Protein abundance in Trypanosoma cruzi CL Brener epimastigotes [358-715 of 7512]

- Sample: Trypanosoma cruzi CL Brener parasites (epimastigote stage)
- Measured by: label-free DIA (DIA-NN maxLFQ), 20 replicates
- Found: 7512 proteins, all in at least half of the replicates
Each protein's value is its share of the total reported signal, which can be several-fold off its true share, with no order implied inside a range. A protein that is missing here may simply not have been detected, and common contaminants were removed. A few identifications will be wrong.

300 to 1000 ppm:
- PA45-A (Proline racemase A)
- pfk (ATP-dependent 6-phosphofructokinase)
- Tc00.1047053424123.20 (Paraflagellar rod component)
- Tc00.1047053458759.10 (Profilin)
- Tc00.1047053503467.9 (NADH-dependent fumarate reductase, putative)
- Tc00.1047053503541.40 (Uncharacterized protein)
- Tc00.1047053503749.5 (Pyrroline-5-carboxylate synthetase-like protein, putative)
- Tc00.1047053503781.70 (Proteasome subunit beta)
- Tc00.1047053503893.90 (Stress-response A/B barrel domain-containing protein)
- Tc00.1047053503929.10 (H(+)-transporting two-sector ATPase)
- Tc00.1047053503939.120 (RING-type domain-containing protein)
- Tc00.1047053504001.20 (DNA/RNA-binding protein Alba-like domain-containing protein)
- Tc00.1047053504013.60 (Regulatory subunit of protein kinase a-like protein, putative)
- Tc00.1047053504069.10 (Proteasome subunit alpha type)
- Tc00.1047053504105.94 (40S ribosomal protein S25)
- Tc00.1047053504109.200 (Retrotransposon hot spot (RHS) protein, putative)
- Tc00.1047053504121.30 (60S ribosomal protein L4, putative)
- Tc00.1047053504153.120 (Frag1/DRAM/Sfk1 family)
- Tc00.1047053504153.280 (Uncharacterized protein)
- Tc00.1047053504157.10 (Heterogeneous nuclear ribonucleoprotein H/F, putative)
- Tc00.1047053504163.50 (Fructose-bisphosphate aldolase)
- Tc00.1047053504217.10 (Coatomer subunit epsilon)
- Tc00.1047053504433.10 (ADP-ribosylation factor-like protein 3)
- Tc00.1047053504741.20 (Obg-like ATPase 1)
- Tc00.1047053505183.20 (Malic enzyme)
- Tc00.1047053505193.100 (Methyltransferase domain containing protein)
- Tc00.1047053505807.180 (2-hydroxy-3-oxopropionate reductase, putative)
- Tc00.1047053505945.20 (Ribonuclease mar1, putative)
- Tc00.1047053506127.110 (Eukaryotic peptide chain release factor subunit 1)
- Tc00.1047053506127.30 (phenylalanine--tRNA ligase)
- Tc00.1047053506167.40 (Proteasome subunit alpha type)
- Tc00.1047053506195.120 (Alpha-mannosidase)
- Tc00.1047053506211.60 (RNA-binding protein, putative)
- Tc00.1047053506211.70 (RNA-binding protein, putative)
- Tc00.1047053506241.170 (40S ribosomal protein S6)
- Tc00.1047053506247.160 (E3 UFM1-protein ligase 1-like N-terminal domain-containing protein)
- Tc00.1047053506247.210 (ATP synthase delta (OSCP) subunit)
- Tc00.1047053506249.70 (ABC transporter, putative)
- Tc00.1047053506289.40 (Uncharacterized protein)
- Tc00.1047053506295.130 (Prohibitin)
- Tc00.1047053506321.280 (Uncharacterized protein)
- Tc00.1047053506321.290 (Stress-induced protein sti1, putative)
- Tc00.1047053506355.10 (Hexose transporter, putative)
- Tc00.1047053506355.50 (Chaperone DnaJ protein, putative)
- Tc00.1047053506357.50 (Alcohol dehydrogenase 4)
- Tc00.1047053506399.30 (Calpain-like cysteine peptidase)
- Tc00.1047053506413.80 (Peptidyl-prolyl cis-trans isomerase)
- Tc00.1047053506421.10 (Retrotransposon hot spot (RHS) protein, putative)
- Tc00.1047053506559.200 (Thioredoxin, putative)
- Tc00.1047053506563.100 (Nucleosome assembly protein)
- Tc00.1047053506581.10 (Dolichol-phosphate mannosyltransferase subunit 1)
- Tc00.1047053506625.70 (RNA-binding protein, putative)
- Tc00.1047053506795.44 (Multifunctional fusion protein)
- Tc00.1047053506821.210 (NADH-cytochrome b5 reductase)
- Tc00.1047053506829.110 (Fatty acyl CoA synthetase 2, putative)
- Tc00.1047053506831.70 (glutamate--tRNA ligase)
- Tc00.1047053506835.110 (Uncharacterized protein)
- Tc00.1047053506885.340 (Mitochondrial import receptor subunit)
- Tc00.1047053506963.14 (Ribosomal protein S27, putative)
- Tc00.1047053506979.50 (GMP phosphodiesterase delta subunit domain-containing protein)
- Tc00.1047053507491.119 (Uncharacterized protein)
- Tc00.1047053507529.50 (Uncharacterized protein)
- Tc00.1047053507569.10 (Flagellar attachment zone protein 1 conserved domain-containing protein)
- Tc00.1047053507585.10 (Amino acid transporter, putative)
- Tc00.1047053507603.260 (Cysteine peptidase, putative)
- Tc00.1047053507603.40 (Proteasome subunit beta)
- Tc00.1047053507609.60 (Inositol-3-phosphate synthase)
- Tc00.1047053507611.310 (Eukaryotic translation initiation factor 3 subunit 8, putative)
- Tc00.1047053507615.19 (Microtubule-associated protein Gb4, putative)
- Tc00.1047053507671.30 (25 kDa translation elongation factor 1-beta)
- Tc00.1047053507681.150 (40S ribosomal protein S24)
- Tc00.1047053507709.90 (Delta(24(24(1)))-sterol reductase)
- Tc00.1047053507711.200 (Uncharacterized protein)
- Tc00.1047053507765.130 (Uncharacterized protein)
- Tc00.1047053507787.100 (Glutamate--cysteine ligase)
- Tc00.1047053507787.80 (Paraflagellar rod component)
- Tc00.1047053507801.179 (Vesicle-associated membrane protein, putative)
- Tc00.1047053507927.60 (DJ-1/PfpI domain-containing protein)
- Tc00.1047053507951.299 (5-histidylcysteine sulfoxide synthase)
- Tc00.1047053508153.1050 (ATP-dependent DEAD/H RNA helicase)
- Tc00.1047053508153.730 (Elongation initiation factor 2 alpha subunit, putative)
- Tc00.1047053508169.69 (peptidylprolyl isomerase)
- Tc00.1047053508173.264 (Peripherally associated)
- Tc00.1047053508177.10 (Cilia- and flagella-associated protein 52)
- Tc00.1047053508209.110 (Acyl-ACP thioesterase-like C-terminal domain-containing protein)
- Tc00.1047053508257.170 (Dynein heavy chain, putative)
- Tc00.1047053508265.100 (C2 domain-containing protein)
- Tc00.1047053508277.140 (phosphomevalonate kinase)
- Tc00.1047053508277.160 (glutamine--tRNA ligase)
- Tc00.1047053508301.20 (Mitochondrial processing peptidase, beta subunit, putative)
- Tc00.1047053508387.20 (Purine nucleoside phosphorylase)
- Tc00.1047053508409.9 (26S proteasome regulatory non-ATPase subunit, putative)
- Tc00.1047053508413.50 (RNA-binding protein, putative)
- Tc00.1047053508415.50 (ADP-ribosylation factor)
- Tc00.1047053508441.10 (NUP-1 protein, putative)
- Tc00.1047053508461.280 (Protein kinase A catalytic subunit isoform 2, putative)
- Tc00.1047053508461.430 (Proteasome subunit beta)
- Tc00.1047053508473.10 (Retrotransposon hot spot (RHS) protein, putative)
- Tc00.1047053508547.110 (Probable eukaryotic initiation factor 4A)
- Tc00.1047053508577.140 (Peptidyl-prolyl cis-trans isomerase)
- Tc00.1047053508651.20 (Cytochrome c oxidase subunit 10, putative)
- Tc00.1047053508707.90 (Proteasome regulatory non-ATPase subunit 7, putative)
- Tc00.1047053508817.130 (carbonic anhydrase)
- Tc00.1047053508821.40 (Saccharopine dehydrogenase NADP binding domain-containing protein)
- Tc00.1047053508827.40 (Acyl-CoA dehydrogenase, putative)
- Tc00.1047053508851.180 (14-3-3 protein, putative)
- Tc00.1047053508873.420 (Present in the outer mitochondrial membrane proteome 10)
- Tc00.1047053508951.20 (Phosphotransferase)
- Tc00.1047053508961.70 (Uncharacterized protein)
- Tc00.1047053508971.40 (Acetylornithine deacetylase-like, putative)
- Tc00.1047053508989.9 (Nucleoside phosphorylase, putative)
- Tc00.1047053509153.90 (Bifunctional dihydrofolate reductase-thymidylate synthase)
- Tc00.1047053509165.40 (60S acidic ribosomal protein P2 beta (H6.4), putative)
- Tc00.1047053509167.100 (Valine--tRNA ligase, mitochondrial)
- Tc00.1047053509229.80 (Mitochondrial processing peptidase alpha subunit, putative)
- Tc00.1047053509351.10 (L-glutamate gamma-semialdehyde dehydrogenase)
- Tc00.1047053509351.4 (Large ribosomal subunit protein eL38)
- Tc00.1047053509589.20 (Squalene monooxygenase)
- Tc00.1047053509611.180 (peptide-methionine (S)-S-oxide reductase)
- Tc00.1047053509627.30 (Proteasome regulatory non-ATPase subunit 11, putative)
- Tc00.1047053509747.20 (Large ribosomal subunit protein eL22)
- Tc00.1047053509761.10 (FACT complex subunit)
- Tc00.1047053509777.70 (Calcium-transporting ATPase)
- Tc00.1047053509787.10 (Retrotransposon hot spot (RHS) protein, putative)
- Tc00.1047053509797.40 (isoleucine--tRNA ligase)
- Tc00.1047053509801.30 (Citrate synthase)
- Tc00.1047053509903.5 (Retrotransposon hot spot (RHS) protein, putative)
- Tc00.1047053509935.20 (CSD domain-containing protein)
- Tc00.1047053509939.19 (Uncharacterized protein)
- Tc00.1047053509965.220 (Succinate dehydrogenase subunit)
- Tc00.1047053509965.290 (p22 protein, putative)
- Tc00.1047053509965.370 (Adenosine kinase)
- Tc00.1047053510105.170 (Acetyltransferase component of pyruvate dehydrogenase complex)
- Tc00.1047053510187.20 (Tyrosine aminotransferase, putative)
- Tc00.1047053510187.480 (Phosphomannomutase)
- Tc00.1047053510241.60 (Nascent polypeptide associated complex subunit, putative)
- Tc00.1047053510285.60 (2-methoxy-6-polyprenyl-1,4-benzoquinol methylase, mitochondrial)
- Tc00.1047053510339.80 (Uncharacterized protein)
- Tc00.1047053510355.269 (Cytochrome b5, putative)
- Tc00.1047053510421.320 (Pyruvate dehydrogenase E1 component subunit beta)
- Tc00.1047053510531.54 (Small nuclear ribonucleoprotein, putative)
- Tc00.1047053510609.20 (Uncharacterized protein)
- Tc00.1047053510667.120 (Galactokinase, putative)
- Tc00.1047053510685.10 (Calreticulin)
- Tc00.1047053510717.40 (NIPSNAP domain-containing protein)
- Tc00.1047053510751.4 (Xaa-Pro dipeptidase)
- Tc00.1047053511025.70 (T-complex protein 1 subunit alpha)
- Tc00.1047053511071.140 (2-amino-3-ketobutyrate coenzyme A ligase, mitochondrial)
- Tc00.1047053511145.43 (Proteasome subunit alpha type)
- Tc00.1047053511153.64 (Histone H2B)
- Tc00.1047053511167.90 (14-3-3 protein, putative)
- Tc00.1047053511237.10 (Thimet oligopeptidase, putative)
- Tc00.1047053511239.49 (Adenosine 5'-monophosphoramidase, putative)
- Tc00.1047053511263.9 (Heat shock protein, putative)
- Tc00.1047053511303.60 (Translation initiation factor, putative)
- Tc00.1047053511367.138 (Chaperone DnaJ protein, putative)
- Tc00.1047053511367.340 (Mitochondrial processing peptidase alpha subunit, putative)
- Tc00.1047053511391.200 (Pitrilysin-like metalloprotease, putative)
- Tc00.1047053511529.160 (3-hydroxyisobutyryl-CoA hydrolase)
- Tc00.1047053511531.50 (Glucosamine-6-phosphate isomerase)
- Tc00.1047053511585.230 (Trans-sialidase, putative)
- Tc00.1047053511725.250 (T-complex protein 1 subunit epsilon)
- Tc00.1047053511727.190 (PTBP1-like RNA recognition motif 2 domain-containing protein)
- Tc00.1047053511737.10 (Uncharacterized protein)
- Tc00.1047053511817.40 (NADH-cytochrome b5 reductase)
- Tc00.1047053511909.40 (Succinate dehydrogenase [ubiquinone] flavoprotein subunit, mitochondrial)

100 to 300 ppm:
- ELO1 (Fatty acid elongase 1)
- ELO2 (Fatty acid elongase 2)
- ELO3 (Fatty acid elongase 3)
- Tc00.1047053408799.19 (Isopentenyl-diphosphate delta-isomerase, putative)
- Tc00.1047053443397.9 (NADH-cytochrome b5 reductase, putative)
- Tc00.1047053453917.9 (Uncharacterized protein)
- Tc00.1047053503425.29 (Minichromosome maintenance (MCM) complex subunit, putative)
- Tc00.1047053503453.40 (60S ribosomal protein L30, putative)
- Tc00.1047053503487.70 (Inhibitor of apoptosis-promoting Bax1)
- Tc00.1047053503689.4 (Rab1 small GTP-binding protein, putative)
- Tc00.1047053503829.80 (Uncharacterized protein)
- Tc00.1047053503837.10 (Nodulin-like domain-containing protein)
- Tc00.1047053503849.80 (fumarate reductase (NADH))
- Tc00.1047053503891.100 (Proteasome subunit beta)
- Tc00.1047053503899.110 (Glutathione peroxidase)
- Tc00.1047053503899.130 (Glutathione peroxidase)
- Tc00.1047053503903.70 (MORN repeat-containing protein)
- Tc00.1047053503939.80 (proline--tRNA ligase)
- Tc00.1047053503943.14 (Flagellar attachment zone protein 1 conserved domain-containing protein)
- Tc00.1047053503971.10 (Fe2OG dioxygenase domain-containing protein)
- Tc00.1047053503995.50 (Prolyl endopeptidase)
- Tc00.1047053504057.40 (NAD-dependent epimerase/dehydratase domain-containing protein)
- Tc00.1047053504089.50 (Flagellar radial spoke component, putative)
- Tc00.1047053504147.70 (Uncharacterized protein)
- Tc00.1047053504153.330 (Nucleoporin)
- Tc00.1047053504213.120 (Proteasome subunit alpha type)
- Tc00.1047053504427.110 (Acetyl-coenzyme A synthetase)
- Tc00.1047053505171.60 (Metal-dependent protein hydrolase)
- Tc00.1047053505999.100 (Phosphoglycerate kinase)
- Tc00.1047053506167.50 (Clathrin heavy chain)
- Tc00.1047053506195.290 (DUF1479 domain-containing protein)
- Tc00.1047053506247.230 (Prolyl endopeptidase)
- Tc00.1047053506247.310 (Cytochrome b5 heme-binding domain-containing protein)
- Tc00.1047053506247.330 (phosphoglycerate mutase (2,3-diphosphoglycerate-independent))
- Tc00.1047053506247.40 (Ribosomal protein L1p/L10e family)
- Tc00.1047053506261.10 (Fatty acyl CoA synthetase 2, putative)
- Tc00.1047053506295.160 (3-methyl-2-oxobutanoate dehydrogenase (2-methylpropanoyl-transferring))
- Tc00.1047053506297.220 (Uncharacterized protein)
- Tc00.1047053506425.40 (TOG domain-containing protein)
- Tc00.1047053506491.20 (Myosin heavy chain, putative)
- Tc00.1047053506507.10 (N-acetylglucosamine-6-phosphate deacetylase-like protein, putative)
- Tc00.1047053506513.110 (Peptidase T, putative)
- Tc00.1047053506525.80 (Glycylpeptide N-tetradecanoyltransferase)
- Tc00.1047053506577.120 (Delta(24(24(1)))-sterol reductase)
- Tc00.1047053506579.10 (ABC transporter, putative)
- Tc00.1047053506581.14 (peptidylprolyl isomerase)
- Tc00.1047053506583.30 (Ubiquitin-like protein, putative)
- Tc00.1047053506621.30 (Ribonucleoside-diphosphate reductase small chain, putative)
- Tc00.1047053506629.40 (Uncharacterized protein)
- Tc00.1047053506737.70 (Ubiquitin-like protein, putative)
- Tc00.1047053506739.90 (ATP-dependent RNA helicase, putative)
- Tc00.1047053506777.80 (serine--tRNA ligase)
- Tc00.1047053506791.50 (DUF4139 domain-containing protein)
- Tc00.1047053506795.90 (CSD domain-containing protein)
- Tc00.1047053506797.120 (RRM domain-containing protein)
- Tc00.1047053506825.170 (Lanosterol synthase, putative)
- Tc00.1047053506831.40 (3-hydroxy-3-methylglutaryl coenzyme A reductase)
- Tc00.1047053506839.70 (NADH dehydrogenase, putative)
- Tc00.1047053506855.180 (Adenylate kinase, putative)
- Tc00.1047053506885.400 (peptidylprolyl isomerase)
- Tc00.1047053506885.410 (Uncharacterized protein)
- Tc00.1047053506893.100 (Thymidylate kinase-like domain-containing protein)
- Tc00.1047053506937.10 (Malate dehydrogenase)
- Tc00.1047053506945.290 (Ribosomal protein L15)
- Tc00.1047053506977.90 (Proteasome regulatory non-ATPase subunit 5, putative)
- Tc00.1047053506989.220 (Band 7 domain-containing protein)
- Tc00.1047053507001.110 (Galactokinase-like protein, putative)
- Tc00.1047053507019.20 (Nitrate reductase, putative)
- Tc00.1047053507031.90 (Arginase, putative)
- Tc00.1047053507047.150 (FAD-binding PCMH-type domain-containing protein)
- Tc00.1047053507053.10 (50S ribosomal protein L7Ae, putative)
- Tc00.1047053507059.60 (Orotidine 5'-phosphate decarboxylase)
- Tc00.1047053507105.10 (Coatomer subunit beta')
- Tc00.1047053507519.140 (adenine phosphoribosyltransferase)
- Tc00.1047053507521.50 (Proteasome subunit beta)
- Tc00.1047053507559.80 (deoxyribose-phosphate aldolase)
- Tc00.1047053507601.70 (Dihydrolipoamide acetyltransferase component of pyruvate dehydrogenase complex)
- Tc00.1047053507611.10 (Retrotransposon hot spot (RHS) protein, putative)
- Tc00.1047053507641.160 (Major vault protein)
- Tc00.1047053507669.70 (Dynein intermediate chain, putative)
- Tc00.1047053507711.100 (Procyclic form surface glycoprotein, putative)
- Tc00.1047053507723.100 (Cytochrome c oxidase subunit IX, putative)
- Tc00.1047053507769.30 (Bromo domain-containing protein)
- Tc00.1047053507811.60 (Vesicle-associated membrane protein, putative)
- Tc00.1047053507923.10 (L-threonine 3-dehydrogenase, putative)
- Tc00.1047053507925.40 (pyridoxal kinase)
- Tc00.1047053507993.330 (Diphosphomevalonate decarboxylase)
- Tc00.1047053508059.50 (BAR domain-containing protein)
- Tc00.1047053508153.460 (SAM domain-containing protein)
- Tc00.1047053508153.60 (Aminopeptidase)
- Tc00.1047053508231.20 (40S ribosomal protein S12)
- Tc00.1047053508299.20 (Mitochondrial carrier protein)
- Tc00.1047053508303.4 (Ubiquitin-conjugating enzyme E2, putative)
- Tc00.1047053508319.30 (Uncharacterized protein)
- Tc00.1047053508321.40 (Tripartite attachment complex protein 102)
- Tc00.1047053508355.320 (arginine--tRNA ligase)
- Tc00.1047053508373.10 (Glutamine dependent carbamoyl-phosphate synthase, putative)
- Tc00.1047053508457.30 (Glycine cleavage system H protein)
- Tc00.1047053508461.270 (Ras-related protein Rab-7b)
- Tc00.1047053508461.500 (Large ribosomal subunit protein uL15)
- Tc00.1047053508535.10 (fumarate reductase (NADH))
- Tc00.1047053508547.180 (MPN domain-containing protein)
- Tc00.1047053508671.20 (Carboxypeptidase)
- Tc00.1047053508677.80 (NADP-dependent alcohol hydrogenase, putative)
- Tc00.1047053508689.20 (RRM domain-containing protein)
- Tc00.1047053508693.80 (RuvB-like helicase)
- Tc00.1047053508737.100 (ATP-dependent Clp protease subunit, heat shock protein 78, putative)
- Tc00.1047053508737.70 (Fatty acid desaturase, putative)
- Tc00.1047053508799.120 (Amino acid permease/transporter, putative)
- Tc00.1047053508823.70 (P27 protein)
- Tc00.1047053509011.20 (DNA-directed RNA polymerase subunit)
- Tc00.1047053509161.30 (OSM3-like kinesin, putative)
- Tc00.1047053509161.60 (AMMECR1 domain-containing protein)
- Tc00.1047053509167.80 (Translocon-associated protein subunit beta)
- Tc00.1047053509267.40 (CSN8/PSMD8/EIF3K domain-containing protein)
- Tc00.1047053509317.60 (RNA-binding protein, putative)
- Tc00.1047053509429.100 (PITH domain-containing protein)
- Tc00.1047053509429.80 (Uncharacterized protein)
- Tc00.1047053509553.60 (Mitogen-activated protein kinase)
- Tc00.1047053509583.10 (Chaperonin TCP20, putative)
- Tc00.1047053509601.70 (V-type proton ATPase subunit a)
- Tc00.1047053509651.10 (Uncharacterized protein)
- Tc00.1047053509715.40 (rRNA 2'-O-methyltransferase fibrillarin)
- Tc00.1047053509769.60 (Succinate dehydogenase/fumarate reductase N-terminal domain-containing protein)
- Tc00.1047053509777.130 (Endonuclease/exonuclease/phosphatase domain-containing protein)
- Tc00.1047053509799.140 (L-2-hydroxyglutarate dehydrogenase, mitochondrial)
- Tc00.1047053509805.190 (Mitochondrial carrier protein)
- Tc00.1047053509831.30 (EXPERA domain-containing protein)
- Tc00.1047053509885.10 (V-type proton ATPase subunit)
- Tc00.1047053509961.30 (tRNA ligase phosphodiesterase domain-containing protein)
- Tc00.1047053510055.50 (FHA domain-containing protein)
- Tc00.1047053510089.210 (Uncharacterized protein)
- Tc00.1047053510121.160 (DNA topoisomerase)
- Tc00.1047053510123.20 (Mitogen activated protein kinase, putative)
- Tc00.1047053510187.60 (Glyceraldehyde-3-phosphate dehydrogenase)
- Tc00.1047053510311.90 (Quinone oxidoreductase, putative)
- Tc00.1047053510337.40 (Spermidine synthase, putative)
- Tc00.1047053510339.74 (Mitochondrial carrier protein, putative)
- Tc00.1047053510353.10 (Major vault protein)
- Tc00.1047053510353.30 (Paraflagellar rod component Par4, putative)
- Tc00.1047053510357.40 (Rhodanese domain-containing protein)
- Tc00.1047053510359.330 (MSP domain-containing protein)
- Tc00.1047053510431.250 (ribose-phosphate diphosphokinase)
- Tc00.1047053510515.60 (Cytosolic leucyl aminopeptidase, putative)
- Tc00.1047053510575.200 (Chaperone DnaJ protein, putative)
- Tc00.1047053510655.120 (Xaa-Pro dipeptidase)
- Tc00.1047053510717.30 (oxoglutarate dehydrogenase (succinyl-transferring))
- Tc00.1047053510749.74 (SET domain-containing protein)
- Tc00.1047053510797.10 (2-oxoglutarate dehydrogenase subunit, putative)
- Tc00.1047053510797.30 (EF-hand domain-containing family member C2)
- Tc00.1047053510825.30 (Phospholipase B-like)
- Tc00.1047053510873.10 (NAD(P)-dependent steroid dehydrogenase protein, putative)
- Tc00.1047053510877.60 (RuvB-like helicase)
- Tc00.1047053510889.340 (DUF866 domain-containing protein)
- Tc00.1047053510901.150 (Proteasome regulatory non-ATPase subunit 2, putative)
- Tc00.1047053510901.60 (Replication protein A subunit)
- Tc00.1047053510969.40 (RNA-editing substrate-binding complex 6 protein domain-containing protein)
- Tc00.1047053511003.60 (Thiolase protein-like protein)
- Tc00.1047053511029.20 (Kinetoplast DNA-associated protein, putative)
- Tc00.1047053511071.100 (GP-PDE domain-containing protein)
- Tc00.1047053511115.30 (Uncharacterized protein)
- Tc00.1047053511127.20 (EF-hand domain-containing protein)
- Tc00.1047053511145.70 (Centromere/microtubule binding protein cbf5, putative)
- Tc00.1047053511229.110 (glycine--tRNA ligase)
- Tc00.1047053511229.80 (Eukaryotic translation initiation factor 3 subunit I)
- Tc00.1047053511253.31 (Kinesin-like protein, putative)
- Tc00.1047053511261.160 (Pyruvate dehydrogenase E1 component alpha subunit, putative)
- Tc00.1047053511277.250 (Uncharacterized protein)
- Tc00.1047053511281.60 (Pyruvate kinase)
- Tc00.1047053511283.20 (Protein transport protein sec13, putative)
- Tc00.1047053511287.150 (Fibrillarin, putative)
- Tc00.1047053511289.14 (Protein kinase, putative)
- Tc00.1047053511295.30 (Target of rapamycin complex subunit LST8)
- Tc00.1047053511303.150 (Phosphoribulokinase/uridine kinase domain-containing protein)
- Tc00.1047053511367.220 (NTF2 domain-containing protein)
- Tc00.1047053511391.180 (Golgi/lysosome glycoprotein, putative)
- Tc00.1047053511469.20 (Uncharacterized protein)
- Tc00.1047053511479.39 (Uncharacterized protein)
- Tc00.1047053511491.100 (Phosphatase 2C, putative)
- Tc00.1047053511575.60 (Isocitrate dehydrogenase [NADP])
- Tc00.1047053511647.4 (carbamoyl-phosphate synthase (ammonia))
- Tc00.1047053511691.20 (cystathionine beta-synthase)
- Tc00.1047053511711.80 (Ras-related protein rab-2a, putative)
- Tc00.1047053511725.174 (Sm protein G)
- Tc00.1047053511745.20 (AAA ATPase, putative)
- Tc00.1047053511761.60 (Phosphoribulokinase/uridine kinase domain-containing protein)
- Tc00.1047053511803.40 (CS domain-containing protein)
- Tc00.1047053511807.110 (GMP synthase (glutamine-hydrolyzing))
- Tc00.1047053511807.250 (Uncharacterized protein)
- Tc00.1047053511825.220 (Alanine--tRNA ligase)
- Tc00.1047053511923.110 (aspartate carbamoyltransferase)
- Tc00.1047053511923.130 (Succinate dehydrogenase subunit)